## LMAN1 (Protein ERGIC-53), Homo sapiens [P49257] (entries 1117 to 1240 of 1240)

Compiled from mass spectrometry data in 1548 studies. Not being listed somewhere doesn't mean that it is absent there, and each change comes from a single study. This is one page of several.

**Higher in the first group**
- CPSF6 knockdown vs non-silencing control, both at 32 °C, in human U-2 OS osteosarcoma cells: 1.5× (n=4)
- CPSF6 knockdown vs non-silencing control, both at 39 °C, in human U-2 OS osteosarcoma cells: 1.9× (n=4)
- DON vs untreated, in human U937 promonocytic cells: 1.4× (n=3)
- DON plus prostratin vs untreated, in human U937 promonocytic cells: 1.4× (n=3)

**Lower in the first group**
- COVID-19 patients vs healthy controls, in high-abundance-protein-depleted serum from adult humans: 1.3× (n=7)
- SARS-CoV-2 infection (24 h) vs mock, in human Calu-3 cells: 1.3× (n=3)
- hESC-macrophage engraftment vs no macrophages, day 3, in engineered cardiac microtissues from human embryonic stem cell-derived cardiomyocytes and fibroblasts: 1.5× (n=7)
- subarachnoid hemorrhage vs control, in cerebrospinal fluid from human patients: 1.7× (n=4)
- cortical organoids (IDMA medium) vs undifferentiated iPSCs, in 10-week cortical organoids differentiated from human induced pluripotent stem cells vs human induced pluripotent stem cells (UCLiOO017-A-1 line): 1.9× (n=3)
- cortical organoids (BrainPhys medium) vs undifferentiated iPSCs, in 10-week cortical organoids differentiated from human induced pluripotent stem cells vs human induced pluripotent stem cells (UCLiOO017-A-1 line): 1.5× (n=3)
- Torin vs DMSO, in cultured human cells (FamC set): 1.4× (n=4)
- DTT vs untreated, in human dermal fibroblasts: 2× (n=3)
- DTT vs no DTT, both with PDGF, in human dermal fibroblasts: 1.9× (n=3)
- 30 days of differentiation vs undifferentiated stem cells, in human neocortex-derived neuroepithelial stem cell cultures: 1.9× (n=3)
- 90 days of differentiation vs undifferentiated stem cells, in human neocortex-derived neuroepithelial stem cell cultures: 1.5× (n=3)
- neoplastic parenchyma vs histologically healthy acinar parenchyma, in microdissected parenchymal regions of pancreas from pancreatic ductal adenocarcinoma patients: 3.2× (n=9)
- invasive carcinoma vs FOXJ1-negative epithelium, in laser-microdissected epithelial cells from human fallopian tube lesions and high-grade serous carcinoma: 1.8× (n=6)
- HNF4A DNA-binding domain deletion vs wild type, at day 16, in immature hepatocytes (day 16 of differentiation) derived from human embryonic stem cells: 1.9× (n=4)
- LYN knockout vs wild type, in secreted proteins in serum-free conditioned medium of human HS-5 bone marrow stromal cells: quantified only in LYN WT (n=3)
- miR-940 overexpression vs control pre-miR transfection, in human HT-1080 fibrosarcoma cells: 1.5× (n=4)
- iPSC 201B7 vs parental dermal fibroblasts, in human induced pluripotent stem cells 201B7 vs human dermal fibroblasts HDF1388 in culture: 3.6× (n=3)
- passage 0 vs day 17 of differentiation, in human induced pluripotent stem cells differentiated into keratinocytes in culture: 1.8× (n=5)
- basal-out suspension culture vs Matrigel culture, both in differentiation medium for 6 days, in human jejunal enteroids derived from adult stem cells: 1.7× (n=4)
- hepatocellular carcinoma tumor vs adjacent non-tumor tissue, in liver tissue from patients with hepatocellular carcinoma: 1.8× (n=124)
- hepatocellular carcinoma tumor vs matched adjacent non-tumor tissue, in liver tissue of hepatocellular carcinoma patients: 1.6× (n=8)
- long-term estrogen-deprived (LTED) vs parental, both serum-starved and unstimulated, in human MCF7 breast cancer cells: 1.6× (n=3)
- long-term estrogen-deprived (LTED) cells in their own estrogen-free medium vs parental cells in normal medium, in human MCF7 breast cancer cells: 1.9× (n=3)
- long-term estrogen deprivation vs parental regular medium, in human MCF7 breast cancer cells: 1.7× (n=3)
- palbociclib (7 days) vs DMSO, in serum-free culture medium of human MDA-MB-231 breast cancer cells: 1.8× (n=3)
- MDA-MB-231 triple-negative breast cancer cells vs non-tumorigenic MCF-10A cells, in human MDA-MB-231 breast cancer cells vs human MCF-10A breast epithelial cells: 2.4× (n=9)
- formalin-fixed paraffin-embedded vs fresh frozen preservation, in WHO grade I meningioma tumour tissue from patients: 2× (n=8)
- neural progenitor cells vs pluripotent stem cells, in neural progenitor cells differentiated from human induced pluripotent stem cells vs human induced pluripotent stem cells: 1.8× (n=6)
- acinar cell carcinoma vs normal, in formalin-fixed paraffin-embedded pancreas tissue from people: 2.8× (n=9)
- pancreatoblastoma vs normal, in formalin-fixed paraffin-embedded pancreas tissue from people: 4.2× (n=9)
- pancreatic ductal adenocarcinoma vs normal, in formalin-fixed paraffin-embedded pancreas tissue from people: 3.1× (n=9)
- 5 uM brequinar (24 h) vs DMSO, in human PaTu-8902 pancreatic cancer cells: 1.3× (n=3)
- cisplatin-induced drug-resistant cells vs parental, in single human PC3 prostate cancer cells: 1.8× (n=72)
- signet ring carcinoma cells vs non-cancerous epithelial cells, in laser-microdissected cells from formalin-fixed prostate tissue of a patient with signet ring cell carcinoma: 2× (n=3)
- enlarged cells vs contact-inhibited cells, both in palbociclib for 6 days, in human RPE1 cells arrested in G1 with palbociclib: 1.7× (n=3)
- periprosthetic joint infection vs non-infectious arthroplasty failure, in sonicate fluid from arthroplasty components removed at revision surgery from people: 1.9× (n=24)
- BAP1 overexpression vs control, after syncytiotrophoblast differentiation, in syncytiotrophoblasts differentiated in culture from human trophoblast stem cells: 1.6× (n=3)
- U266 EVs vs MM.1s EVs, in extracellular vesicles from human U266 multiple myeloma cells vs extracellular vesicles from human MM.1s multiple myeloma cells: 5.6× (n=3)

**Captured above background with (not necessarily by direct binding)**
- calnexin-HA pull-down vs untagged-cell pull-down, mock-infected, in anti-HA pull-downs of ER-enriched post-mitochondrial fractions from human A549 cells: 2.7× (n=6)
- FLAG-PLIN5 pull-down vs FLAG-β-Gal pull-down, in anti-FLAG pull-downs from human AC16 cardiomyocytes: quantified only in PLIN5 wt IP (n=3)
- FLAG-PLIN5(Δ461-463) pull-down vs FLAG-β-Gal pull-down, in anti-FLAG pull-downs from human AC16 cardiomyocytes: quantified only in PLIN5 Δ461-463 IP (n=3)
- biotin-labelled surface pull-down vs no-biotin control, in surface-biotinylated proteins from immortalized human astrocyte cell line: quantified only in Astro biotin (n=3)
- full-length MKLP2-GFP pull-down vs GFP alone, in GFP pull-downs from human cells: 2500× (n=3)
- IL-12alpha co-IP vs empty vector, both UV-irradiated, in co-immunoprecipitates from transfected human cells: 12× (n=3)
- IL-23alpha co-IP vs empty vector, both UV-irradiated, in co-immunoprecipitates from transfected human cells: 6.6× (n=3)
- TurboID-KCNK3 pull-down vs YFP or empty-vector control, in streptavidin pull-downs of biotinylated proteins from human cells expressing TurboID constructs: 11× (n=4)
- APEX-KCNK3 pull-down vs YFP or empty-vector control, in streptavidin pull-downs of biotinylated proteins from human cells expressing APEX constructs: 27× (n=3)
- TXNDC15-GFP pull-down vs control IP, in GFP pull-downs from human cultured epithelial cells: 67× (n=2)
- ADAR1 p150 EAA mutant bait vs GFP control bait, no interferon, in tagged-bait pull-downs from human Flp-In T-REx 293 cells: quantified only in p150 EAA untreated (n=3)
- V5-MOSPD2 pull-down vs untagged control pull-down, in anti-V5 nanobody pull-downs from Toxoplasma gondii ME49-infected human foreskin fibroblasts: quantified only in V5-MOSPD2 bait (n=2)
- HA lysosome IP vs FLAG control IP, both DMSO-treated, in lysosome immunoprecipitates (LysoIP, HA-tagged) from patient-derived glioblastoma stem-like cells vs FLAG-tag control immunoprecipitates from patient-derived glioblastoma stem-like cells: 2.8× (n=4)
- HA lysosome IP vs FLAG control IP, both mepazine-treated, in lysosome immunoprecipitates (LysoIP, HA-tagged) from patient-derived glioblastoma stem-like cells vs FLAG-tag control immunoprecipitates from patient-derived glioblastoma stem-like cells: 3× (n=4)
- anti-Protrudin immunoprecipitation vs no-antibody control, in immunoprecipitates from DSP-crosslinked human HCT116 cells: 4.4× (n=3)
- Kir2.1 Δ314-315 mutant BioID vs transmembrane control BioID, in BirA*-FLAG bait BioID streptavidin pull-downs from human Flp-In T-REx 293 cells: 3.6× (n=3)
- GFP-FIP200 pull-down vs GFP alone, complete medium, in GFP-Trap pull-downs from doxycycline-induced human Flp-In T-REx 293 cells: 6.3× (n=3)
- GFP-FIP200 pull-down vs GFP alone, EBSS starvation for 2 h, in GFP-Trap pull-downs from doxycycline-induced human Flp-In T-REx 293 cells: 13× (n=3)
- TurboID-CFTR WT pull-down vs non-transfected cells, in streptavidin pull-downs of biotinylated proteins from human HEK293 cells: 3.3× (n=4)
- TMEM192-3xHA vs TMEM192-2xFLAG IP, in parental cells, in lysosome immunoprecipitations from human 293T cells expressing tagged TMEM192: 3.1× (n=4)
- TMEM192-3xHA vs TMEM192-2xFLAG IP, in TECPR2 mutant cells, in lysosome immunoprecipitations from human 293T cells expressing tagged TMEM192: 2.5× (n=4)
- SFB-FAM134B pull-down vs SFB-empty pull-down, both with non-targeting siRNA, in pull-downs of SFB-tagged proteins from human HEK293T cells: 2.5× (n=3)
- lysosomal APEX2 (LAMP1) vs cytosolic APEX2 (NES), in streptavidin pull-downs of APEX2-biotinylated proteins from human HEK293T cells: 3.1× (n=3)
- GPER1-APEX2 proximity labelling vs APEX2-NES control, in streptavidin pull-downs of biotinylated proteins from human HEK293T cells transiently expressing APEX2 fusion proteins: 10× (n=3)
- GPER1-APEX2 with estradiol vs APEX2-NES control, in streptavidin pull-downs of biotinylated proteins from human HEK293T cells transiently expressing APEX2 fusion proteins: 8.3× (n=3)
- APEX-p62 pull-down vs APEX alone, in APEX proximity-labelling pull-downs from human HEK293T cells: 2.3× (n=5)
- PLD3-FLAG pull-down vs untagged PLD3 control, in anti-FLAG pull-downs from human HEK293T cells co-expressing PLD3 and FICD: 18× (n=3)
- FICD-FLAG pull-down vs untagged FICD control, in anti-FLAG pull-downs from human HEK293T cells co-expressing FICD and PLD3: 2.1× (n=3)
- TurboID-TMEM120A vs TurboID-NES, in streptavidin pull-downs from ER membrane fractions of human HEK293T cells treated with oleic acid: 9.7× (n=3)
- PRICKLE2 miniTurboID vs miniTurboID alone, in streptavidin pull-downs of biotinylated proteins from human HEK293 T-REx cells expressing miniTurboID-V5: 5.7× (n=5)
- PRICKLE3 miniTurboID vs miniTurboID alone, in streptavidin pull-downs of biotinylated proteins from human HEK293 T-REx cells expressing miniTurboID-V5: 4.1× (n=5)
- GFP-TSPN6 pull-down vs GFP alone, in anti-GFP pull-downs from human MCF-7 cells overexpressing GFP-tagged proteins vs anti-GFP pull-downs from human MCF-7 cells overexpressing GFP: 19× (n=4)
- MCAM-BirA*-HA pull-down vs Lyn11-BirA*-HA pull-down, in BioID streptavidin pull-downs from human melanoma cells: 3.2× (n=3)
- biotin-labelled surface pull-down vs no-biotin control, in surface-biotinylated proteins from human NCH82 glioblastoma cells: quantified only in NCH82 biotin (n=3)
- BirA*-KRasG12V pull-down vs BirA* alone, cells on plastic dishes, in streptavidin pull-downs from a human pancreatic cell line (KP4, Suit-2 or h6c7) expressing BirA* constructs: 4.1× (n=3)
- mouse anti-ITM2B pull-down vs mouse IgG control, in anti-ITM2B immunoprecipitates from post-mortem human retina: 4.1× (n=3, technical repeats)
- HA-Ub-PA probe pull-down vs no-probe control, in anti-HA pull-downs from human SH-SY5Y neuroblastoma cell lysates: quantified only in probe, DMSO (n=2)
- OB-b3 probe (1 µM) vs null probe (20 µM), in biotin-azide Neutravidin pull-downs of photo-crosslinked probe-labelled proteins from human SJSA-1 cells: 2.4× (n=4)
- Env BioID vs negative control, in BioID proximity-labelled proteins from human T-REx HEK293 cells: 60× (n=4)
- NS2A BioID vs negative control, in BioID proximity-labelled proteins from human T-REx HEK293 cells: 33× (n=3)
- NS2B BioID vs negative control, in BioID proximity-labelled proteins from human T-REx HEK293 cells: 39× (n=4)
- NS4A BioID vs negative control, in BioID proximity-labelled proteins from human T-REx HEK293 cells: 130× (n=4)
- NS4B BioID vs negative control, in BioID proximity-labelled proteins from human T-REx HEK293 cells: 95× (n=4)
- biotin-labelled surface pull-down vs no-biotin control, in surface-biotinylated proteins from human U-87 MG glioblastoma cells: quantified only in U87 biotin (n=3)

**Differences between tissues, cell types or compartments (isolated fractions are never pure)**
- late vs early endosomes, infected without amphotericin B, in Homo sapiens A549 cells: 3.1× lower (n=3)
- adipocyte-fraction EVs vs stromal vascular fraction EVs, in Homo sapiens extracellular vesicles: 5× higher (n=11)
- EV-rich SEC fraction vs bulk protein SEC fraction, in Homo sapiens ascites: 12× higher (n=12)
- density fraction 4 (endo-lysosomal-enriched EVs) vs fraction 1 (plasma membrane-enriched EVs), in extracellular vesicles isolated by density gradient from postmortem brain tissue of individuals with Alzheimer's disease: 2.3× higher (n=8)
- density fraction 7 (mitochondria-enriched EVs) vs fraction 4 (endo-lysosomal-enriched EVs), in extracellular vesicles isolated by density gradient from postmortem brain tissue of individuals with Alzheimer's disease: 1.5× higher (n=8)
- density fraction 8 vs fraction 1, in extracellular vesicles isolated by density gradient from postmortem brain tissue of individuals with Alzheimer's disease: 2.9× higher (n=5)
- membrane/organelle fraction vs cytosol, resting cells, in Homo sapiens CD4+ T cells: 3.5× higher (n=3)
- isolated cerebral vessels vs bulk cortical tissue, in cortical brain tissue of healthy adult humans: 3.1× higher (n=4)
- extracellular vesicles vs input CSF, in Homo sapiens cerebrospinal fluid: 3.1× lower (n=2, technical repeats)
- nucleus vs cytoplasm in mock-infected cells, in Homo sapiens cultured cells: 1.8× lower (n=4)
- fibroblasts vs embryonic stem cells, in Homo sapiens: 2.1× higher (n=3)
- fibroblasts vs iPSCs, in Homo sapiens: 1.8× higher (n=3)
- foreskin fibroblasts vs H9 embryonic stem cells, in Homo sapiens: 1.6× higher (n=3)
- foreskin fibroblasts vs HS980 embryonic stem cells, in Homo sapiens: 1.8× higher (n=3)
- nuclear vs cytoplasmic fraction, mock-infected, in Homo sapiens foreskin fibroblasts: 4.3× lower (n=3)
- plasma membrane vs crude membrane in HBMEC/ciB cells, in Homo sapiens HBMEC/ciB cells: 1.6× lower (n=3)
- HBMEC/ciB vs hCMEC/D3 plasma membrane, in Homo sapiens plasma membrane: 2.1× lower (n=3)
- immortalized HCMEC/D3 cells vs primary HBMVEC, in Homo sapiens: 1.5× lower (n=3)
- HCT116 vs HCT15 cells, both with BSA vehicle, in Homo sapiens: 2× lower (n=6)
- microsomes vs cell lysate, in human HEK293T cells expressing cleavable epitope-tagged REEP5: 4.1× higher (n=3)
- microsomes vs cell lysate, in human HEK293T cells expressing cleavable epitope-tagged SEC61b: 3.4× higher (n=3)
- hepatic stellate cells vs hepatocytes, in Homo sapiens: 3.2× lower (n=3)
- HepG2 cells vs PH5CH hepatocytes, in Homo sapiens: 3.8× higher (n=3)
- HUVECs vs iPSCs, in Homo sapiens: 1.5× higher (n=3)
- hiPS cells vs HEK293 cells, both carrying inducible KRAB-dCas9, in Homo sapiens: 2× lower (n=3)
- neurites vs somata, wild-type ZNF804A, in Homo sapiens iPSC-derived cortical neurons: 1.5× lower (n=5)
- 30,000 g pellet vs 10,000 g pellet, in extracellular vesicles from conditioned medium of human Jurkat cells: 1.6× lower (n=3)
- KURAMOCHI vs OVSAHO cells, in Homo sapiens: 2.3× lower (n=6)
- liver sinusoidal endothelial cells vs hepatocytes, in Homo sapiens: 7.8× lower (n=3)
- blood vessels vs alveoli, in laser-microdissected formalin-fixed paraffin-embedded lung sections from people with idiopathic pulmonary fibrosis: 2.3× lower (n=3)
- MoVes vs small EVs, in extracellular vesicles from human MDA-MB-231 breast cancer cells: 5.8× higher (n=3)
- islets vs exocrine tissue, non-pregnant, in Homo sapiens: 1.8× lower (n=6)
- RKO cells vs iPSCs, in Homo sapiens: 6.5× lower (n=3)
- SCC-25 cells vs HSC-6 cells, in Homo sapiens: 4.1× higher (n=3)
- type 2 vs type 1 fibres, before training, in Homo sapiens: 1.6× higher (n=4)

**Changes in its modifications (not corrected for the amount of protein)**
- K346 ubiquitination (GlyGly-Lys) (P49257): SARS-CoV-2 infection (24 h) vs mock, in human A549-ACE2 cells: 3.2× higher (n=4)
- K346 ubiquitination (diGly remnant on lysine) (P49257): CCNF knockout vs wild type, in human SH-SY5Y cells: 2.3× higher (n=4)
- K507 acetylation (P49257): MS-275 (3 µM, 24 h) vs untreated, in human HAP1 cells: 1.3× higher (n=3)